## Cupriavidus metallidurans phnW 2-aminoethylphosphonate--pyruvate transaminase [Q1LMD7]

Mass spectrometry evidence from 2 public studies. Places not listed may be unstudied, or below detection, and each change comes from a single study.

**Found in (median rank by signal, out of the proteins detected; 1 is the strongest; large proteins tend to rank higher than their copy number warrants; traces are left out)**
  cultured cells | no. 740 of 1900 (2 studies, 690 to 790)

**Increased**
  copper (5 days) vs untreated [Cupriavidus metallidurans CH34 cells in mineral water]: 2.1× (n=3)
  copper ions (2 days) vs untreated [Cupriavidus metallidurans CH34 cells in mineral water]: 5.8× (n=3)
  copper ions (3 days) vs untreated [Cupriavidus metallidurans CH34 cells in mineral water]: 4.8× (n=3)
  copper ions (4 days) vs untreated [Cupriavidus metallidurans CH34 cells in mineral water]: 4.1× (n=3)